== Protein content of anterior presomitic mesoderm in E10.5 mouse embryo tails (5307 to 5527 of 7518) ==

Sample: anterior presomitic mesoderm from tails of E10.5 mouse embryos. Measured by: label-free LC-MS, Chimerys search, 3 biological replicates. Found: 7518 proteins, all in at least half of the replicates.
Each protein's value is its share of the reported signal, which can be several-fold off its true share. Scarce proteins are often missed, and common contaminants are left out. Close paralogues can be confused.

5307. Sufu – Suppressor of fused homolog | 4.9 ppm
5308. Optn – Optineurin | 4.9 ppm
5309. Thap12 – 52 kDa repressor of the inhibitor of the protein kinase | 4.9 ppm
5310. Mbd1 – Methyl-CpG-binding domain protein 1 | 4.9 ppm
5311. Apex2 – DNA-(apurinic or apyrimidinic site) lyase | 4.9 ppm
5312. Slc12a9 – Solute carrier family 12 member 9 | 4.9 ppm
5313. Rc3h1 – Roquin-1 | 4.9 ppm
5314. Mpg – DNA-3-methyladenine glycosylase | 4.9 ppm
5315. Klhl25 – Kelch-like protein 25 | 4.9 ppm
5316. Ass1 – Argininosuccinate synthase | 4.9 ppm
5317. Trub1 – Pseudouridylate synthase TRUB1 | 4.9 ppm
5318. Golph3l – Golgi phosphoprotein 3-like | 4.9 ppm
5319. Ciao2a – Cytosolic iron-sulfur assembly component 2A | 4.9 ppm
5320. Ostf1 – Osteoclast-stimulating factor 1 | 4.9 ppm
5321. Cir1 – Corepressor interacting with RBPJ 1 | 4.8 ppm
5322. Wdr83 – WD repeat domain-containing protein 83 | 4.8 ppm
5323. Smcr8 – Guanine nucleotide exchange protein SMCR8 | 4.8 ppm
5324. Foxred1 – FAD-dependent oxidoreductase domain-containing protein 1 | 4.8 ppm
5325. Flrt3 – Leucine-rich repeat transmembrane protein FLRT3 | 4.8 ppm
5326. Dnaaf2 – Protein kintoun | 4.8 ppm
5327. Csad – Cysteine sulfinic acid decarboxylase | 4.8 ppm
5328. Naga – Putative uncharacterized protein | 4.8 ppm
5329. Pitpnc1 – Cytoplasmic phosphatidylinositol transfer protein 1 | 4.8 ppm
5330. Scarb2 – Lysosome membrane protein 2 | 4.8 ppm
5331. Arid4a – AT-rich interactive domain-containing protein 4A | 4.8 ppm
5332. Timm10b – Mitochondrial import inner membrane translocase subunit Tim10 B | 4.8 ppm
5333. H2-D1 – H-2 class I histocompatibility antigen, D-B alpha chain | 4.8 ppm
5334. Mms22l – Protein MMS22-like | 4.8 ppm
5335. Commd6 – COMM domain-containing protein 6 | 4.8 ppm
5336. Npl – N-acetylneuraminate lyase | 4.8 ppm
5337. Pygo2 – Pygopus 2 | 4.7 ppm
5338. Pdzd11 – PDZ domain-containing protein 11 | 4.7 ppm
5339. Fahd1 – Oxaloacetate tautomerase FAHD1, mitochondrial | 4.7 ppm
5340. Msgn1 – Mesogenin-1 | 4.7 ppm
5341. Gtf2h1 – General transcription factor IIH subunit 1 | 4.7 ppm
5342. P3h4 – Putative uncharacterized protein | 4.7 ppm
5343. Fah – Fumarylacetoacetase | 4.7 ppm
5344. Rad51b – DNA repair protein RAD51 homolog 2 | 4.7 ppm
5345. Arl5b – ADP-ribosylation factor-like 5B | 4.7 ppm
5346. Plekhg3 – Pleckstrin homology domain-containing family G member 3 | 4.7 ppm
5347. 0610009B22Rik – MCG6979, isoform CRA_a | 4.7 ppm
5348. Bcap29 – Putative uncharacterized protein | 4.7 ppm
5349. Ccdc90b – Coiled-coil domain-containing protein 90B, mitochondrial | 4.7 ppm
5350. Dennd5b – DENN domain-containing protein 5B | 4.7 ppm
5351. Tbc1d25 – TBC1 domain family member 25 | 4.7 ppm
5352. Pon3 – Serum paraoxonase/lactonase 3 | 4.7 ppm
5353. Ptrhd1 – Putative peptidyl-tRNA hydrolase PTRHD1 | 4.7 ppm
5354. Bcl2l1 – Bcl-x-gamma | 4.7 ppm
5355. Wipf1 – WAS/WASL-interacting protein family member 1 | 4.7 ppm
5356. Caskin2 – Caskin-2 | 4.7 ppm
5357. Dus1l – tRNA-dihydrouridine(16/17) synthase | 4.7 ppm
5358. Cnep1r1 – Nuclear envelope phosphatase-regulatory subunit 1 | 4.7 ppm
5359. Ccdc117 – Coiled-coil domain-containing protein 117 | 4.7 ppm
5360. Polr3h – Putative uncharacterized protein | 4.7 ppm
5361. HC – MAb 110 heavy chain | 4.7 ppm
5362. Rimoc1 – RAB7A-interacting MON1-CCZ1 complex subunit 1 | 4.7 ppm
5363. Ptgr2 – Prostaglandin reductase 2 | 4.7 ppm
5364. Zscan26 – Zinc finger and SCAN domain-containing protein 26 | 4.7 ppm
5365. P03987 – Ig gamma-3 chain C region | 4.7 ppm
5366. Zer1 – Protein zer-1 homolog | 4.7 ppm
5367. Slc27a4 – Long-chain fatty acid transport protein 4 | 4.6 ppm
5368. Nfatc4 – Nuclear factor of activated T-cells, cytoplasmic 4 | 4.6 ppm
5369. Mrpl18 – Large ribosomal subunit protein uL18m | 4.6 ppm
5370. Med18 – Mediator of RNA polymerase II transcription subunit 18 | 4.6 ppm
5371. Clcc1 – Chloride channel CLIC-like 1, isoform CRA_a | 4.6 ppm
5372. Fahd2a – Oxaloacetate tautomerase Fahd2a, mitochondrial | 4.6 ppm
5373. Taf12 – Transcription initiation factor TFIID subunit 12 | 4.6 ppm
5374. Tbc1d10b – TBC1 domain family member 10B | 4.6 ppm
5375. Brd9 – Bromodomain-containing protein 9 | 4.6 ppm
5376. Sts – Steryl-sulfatase | 4.6 ppm
5377. Inip – SOSS complex subunit C | 4.6 ppm
5378. Ammecr1 – Nuclear protein AMMECR1 | 4.6 ppm
5379. Man2b2 – Epididymis-specific alpha-mannosidase | 4.6 ppm
5380. Arl15 – ADP-ribosylation factor-like protein 15 | 4.6 ppm
5381. Pkd2 – Polycystin-2 | 4.6 ppm
5382. Chkb – Choline/ethanolamine kinase | 4.6 ppm
5383. Pacs2 – Phosphofurin acidic cluster sorting protein 2 | 4.6 ppm
5384. Extl3 – Exostoses (Multiple)-like 3 | 4.6 ppm
5385. Irs2 – Insulin receptor substrate 2 | 4.6 ppm
5386. Cenpp – Centromere protein P | 4.6 ppm
5387. Adat2 – tRNA-specific adenosine deaminase 2 | 4.6 ppm
5388. Eef2k – Eukaryotic elongation factor 2 kinase | 4.6 ppm
5389. Snx15 – Sorting nexin-15 | 4.6 ppm
5390. Pax1 – Paired box protein Pax-1 | 4.6 ppm, detected in 2 of 3
5391. Fbn1 – Fibrillin-1 | 4.6 ppm
5392. Aptx – Aptx protein | 4.6 ppm
5393. Mpnd – MPN domain-containing protein | 4.6 ppm
5394. Relch – RIKEN cDNA 2310035C23 gene | 4.5 ppm
5395. Zswim6 – Zinc finger SWIM domain-containing protein 6 | 4.5 ppm
5396. Znf740 – Zinc finger protein 740 | 4.5 ppm
5397. Fbxo10 – F-box only protein 10 | 4.5 ppm
5398. Hmgn3 – High mobility group nucleosome-binding domain-containing protein 3 | 4.5 ppm
5399. Isca2 – Iron-sulfur cluster assembly 2 homolog, mitochondrial | 4.5 ppm
5400. Yrdc – Threonylcarbamoyl-AMP synthase | 4.5 ppm
5401. Ctsc – Putative uncharacterized protein | 4.5 ppm
5402. Ccnl2 – Cyclin-L2 | 4.5 ppm
5403. Jmjd7 – Bifunctional peptidase and (3S)-lysyl hydroxylase Jmjd7 | 4.5 ppm
5404. Bsdc1 – BSD domain-containing protein 1 | 4.5 ppm
5405. Myo1e – Unconventional myosin-Ie | 4.5 ppm
5406. Slc5a3 – Sodium/myo-inositol cotransporter | 4.5 ppm
5407. Tent2 – Poly(A) RNA polymerase GLD2 | 4.5 ppm
5408. Slc1a5 – Amino acid transporter | 4.5 ppm
5409. Dnttip1 – Deoxynucleotidyltransferase terminal-interacting protein 1 | 4.5 ppm
5410. Gkap1 – G kinase-anchoring protein 1 | 4.5 ppm
5411. Myo19 – Unconventional myosin-XIX | 4.5 ppm
5412. Atp6ap1 – MFLJ00383 protein | 4.5 ppm
5413. Bnip2 – Putative uncharacterized protein | 4.5 ppm
5414. Alkbh7 – Alpha-ketoglutarate-dependent dioxygenase alkB homolog 7, mitochondrial | 4.5 ppm
5415. Kdm5a – Lysine-specific demethylase 5A | 4.5 ppm
5416. Ntpcr – Cancer-related nucleoside-triphosphatase homolog | 4.5 ppm
5417. Srebf2 – Sterol regulatory element-binding protein 2 | 4.5 ppm
5418. Slc30a7 – Zinc transporter 7 | 4.5 ppm
5419. Nfx1 – Transcriptional repressor NF-X1 | 4.5 ppm
5420. B7U582 – Heat shock protein 70-2 | 4.5 ppm
5421. Tmem168 – Transmembrane protein 168 | 4.5 ppm
5422. Atp11b – Phospholipid-transporting ATPase | 4.5 ppm
5423. Mid1ip1 – Mid1-interacting protein 1 | 4.5 ppm
5424. Actr5 – Actin-related protein 5 | 4.4 ppm
5425. Rassf8 – Ras association domain-containing protein 8 | 4.4 ppm
5426. Pygm – Glycogen phosphorylase, muscle form | 4.4 ppm
5427. Chchd1 – Small ribosomal subunit protein mS37 | 4.4 ppm
5428. Anapc10 – Anaphase-promoting complex subunit 10 | 4.4 ppm
5429. Ints15 – Integrator complex subunit 15 | 4.4 ppm
5430. Serpinb9b – Serpin domain-containing protein | 4.4 ppm
5431. Rab3ip – RAB3A interacting protein, isoform CRA_b | 4.4 ppm
5432. Plekha1 – Pleckstrin homology domain-containing family A member 1 | 4.4 ppm
5433. Mtmr12 – Myotubularin-related protein 12 | 4.4 ppm
5434. Usb1 – U6 snRNA phosphodiesterase | 4.4 ppm
5435. Zfand5 – AN1-type zinc finger protein 5 | 4.4 ppm
5436. Ndufaf5 – Arginine-hydroxylase NDUFAF5, mitochondrial | 4.4 ppm
5437. Cthrc1 – Collagen triple helix repeat containing 1 | 4.4 ppm
5438. Gm14305 – Novel KRAB box and zinc finger, C2H2 type domain containing protein | 4.4 ppm
5439. Gprc5c – G protein-coupled receptor, family C, group 5, member C | 4.4 ppm
5440. Slc38a2 – Sodium-coupled neutral amino acid symporter 2 | 4.4 ppm
5441. 0610012G03Rik – RIKEN cDNA 0610012G03 gene | 4.4 ppm
5442. Tmem230 – Transmembrane protein 230 | 4.4 ppm
5443. Shroom4 – Protein Shroom4 | 4.4 ppm
5444. Emc10 – ER membrane protein complex subunit 10 | 4.4 ppm
5445. Rpusd3 – Mitochondrial mRNA pseudouridine synthase Rpusd3 | 4.4 ppm
5446. Kansl2 – KAT8 regulatory NSL complex subunit 2 | 4.4 ppm
5447. Gba1 – Lysosomal acid glucosylceramidase | 4.4 ppm
5448. Ccm2 – Cerebral cavernous malformations protein 2 homolog | 4.4 ppm
5449. Zbtb16 – Zinc finger and BTB domain containing 16 | 4.4 ppm
5450. Znhit2 – Zinc finger, HIT domain containing 2 | 4.4 ppm
5451. Med30 – Mediator of RNA polymerase II transcription subunit 30 | 4.4 ppm
5452. Washc3 – WASH complex subunit 3 | 4.4 ppm
5453. Msantd2 – Myb/SANT-like DNA-binding domain-containing protein 2 | 4.3 ppm
5454. Kif1c – MKIAA0706 protein | 4.3 ppm
5455. Knl1 – Outer kinetochore KNL1 complex subunit KNL1 | 4.3 ppm
5456. 5730455P16Rik – RIKEN cDNA 5730455P16 gene | 4.3 ppm
5457. Tbck – TBC domain-containing protein kinase-like protein | 4.3 ppm
5458. Samd1 – Sterile alpha motif domain-containing protein 1 | 4.3 ppm
5459. Eng – Endoglin | 4.3 ppm
5460. Timm10 – Mitochondrial import inner membrane translocase subunit Tim10 | 4.3 ppm
5461. Rab28 – Putative uncharacterized protein | 4.3 ppm
5462. Zdhhc5 – Palmitoyltransferase ZDHHC5 | 4.3 ppm
5463. Epn2 – Epsin-2 | 4.3 ppm
5464. Cuta – Protein CutA | 4.3 ppm
5465. Mtmr7 – Phosphatidylinositol-3-phosphate phosphatase MTMR7 | 4.3 ppm
5466. Fhl2 – Four and a half LIM domains 2, isoform CRA_a | 4.3 ppm
5467. Pop5 – Ribonuclease P/MRP protein subunit POP5 | 4.3 ppm
5468. Zbtb2 – Zinc finger and BTB domain containing 2 | 4.3 ppm
5469. Mpzl1 – Myelin protein zero-like protein 1 | 4.3 ppm
5470. Nek4 – NIMA (Never in mitosis gene a)-related expressed kinase 4 | 4.3 ppm
5471. Ino80b – INO80 complex subunit B | 4.3 ppm
5472. Akr1c6 – MCG9091, isoform CRA_d | 4.3 ppm
5473. Scamp2 – Secretory carrier-associated membrane protein 2 | 4.3 ppm
5474. Mbip – MAP3K12-binding inhibitory protein 1 | 4.3 ppm
5475. Ercc1 – DNA excision repair protein ERCC-1 | 4.3 ppm
5476. Ccdc51 – Mitochondrial potassium channel | 4.3 ppm
5477. Eif2ak2 – Interferon-induced, double-stranded RNA-activated protein kinase | 4.3 ppm
5478. Bag4 – BAG family molecular chaperone regulator 4 | 4.3 ppm
5479. Jarid2 – Protein Jumonji | 4.3 ppm
5480. Gm1818 – rRNA adenine N(6)-methyltransferase | 4.2 ppm
5481. Cobll1 – Cordon-bleu protein-like 1 | 4.2 ppm
5482. Arrb1 – Beta-arrestin-1 | 4.2 ppm
5483. Wdr41 – WD repeat-containing protein 41 | 4.2 ppm
5484. Smg9 – Nonsense-mediated mRNA decay factor SMG9 | 4.2 ppm
5485. Gimap4 – GTPase IMAP family member 4 | 4.2 ppm
5486. Galt – Galactose-1-phosphate uridylyltransferase | 4.2 ppm
5487. Rsrc1 – Rsrc1 protein | 4.2 ppm
5488. Mtcl1 – Microtubule cross-linking factor 1 | 4.2 ppm
5489. Rab2b – Ras-related protein Rab-2B | 4.2 ppm
5490. Col5a1 – Collagen, type V, alpha 1 | 4.2 ppm
5491. B2m – Beta-2-microglobulin | 4.2 ppm
5492. Ei24 – Etoposide induced 2.4 mRNA | 4.2 ppm
5493. Commd10 – COMM domain-containing protein 10 | 4.2 ppm
5494. Gtf3c6 – General transcription factor 3C polypeptide 6 | 4.2 ppm
5495. Pknox2 – Homeobox protein PKNOX2 | 4.2 ppm
5496. Znf451 – E3 SUMO-protein ligase ZNF451 | 4.2 ppm
5497. Cnot8 – CCR4-NOT transcription complex subunit 8 | 4.2 ppm
5498. Hipk1 – Homeodomain-interacting protein kinase 1 | 4.2 ppm
5499. Bcl2l11 – Bcl-2-like protein 11 | 4.2 ppm
5500. Pwwp2a – PWWP domain-containing protein 2A | 4.2 ppm
5501. Cmtr2 – Cap-specific mRNA (nucleoside-2'-O-)-methyltransferase 2 | 4.2 ppm
5502. Trafd1 – TRAF-type zinc finger domain-containing protein 1 | 4.2 ppm
5503. Meak7 – MTOR-associated protein MEAK7 | 4.1 ppm
5504. Arl6ip6 – ADP-ribosylation factor-like 6 interacting protein 6 | 4.1 ppm
5505. Rabac1 – Prenylated Rab acceptor protein 1 | 4.1 ppm
5506. Zfc3h1 – Zinc finger, C3H1-type containing | 4.1 ppm
5507. Nsun4 – 5-cytosine rRNA methyltransferase NSUN4 | 4.1 ppm
5508. Bche – Cholinesterase | 4.1 ppm
5509. Nsd3 – Histone-lysine N-methyltransferase | 4.1 ppm
5510. Vwa8 – von Willebrand factor A domain-containing protein 8 | 4.1 ppm
5511. Nktr – NK-tumor recognition protein | 4.1 ppm
5512. Rnd3 – Rho-related GTP-binding protein RhoE | 4.1 ppm
5513. Eif4ebp2 – Eukaryotic translation initiation factor 4E-binding protein 2 | 4.1 ppm
5514. Brca1 – Breast cancer type 1 susceptibility protein homolog | 4.1 ppm
5515. Gpatch11 – G patch domain-containing protein 11 | 4.1 ppm
5516. Golm2 – Protein GOLM2 | 4.1 ppm
5517. Ocrl – Inositol polyphosphate 5-phosphatase OCRL | 4.1 ppm
5518. Stx16 – Syntaxin-16 | 4.1 ppm
5519. Psmc3ip – Homologous-pairing protein 2 homolog | 4.1 ppm
5520. Strada – STE20-related kinase adapter protein alpha | 4.1 ppm
5521. Banp – Protein BANP | 4.1 ppm
5522. Pex3 – Putative uncharacterized protein | 4.1 ppm
5523. Ifi30 – Gamma-interferon-inducible lysosomal thiol reductase | 4.1 ppm
5524. Pgm2l1 – Glucose 1,6-bisphosphate synthase | 4.1 ppm
5525. Arfrp1 – ADP-ribosylation factor-related protein 1 | 4.1 ppm
5526. Plekhg5 – Pleckstrin homology domain-containing family G member 5 | 4.1 ppm
5527. Ccdc61 – Centrosomal protein CCDC61 | 4.1 ppm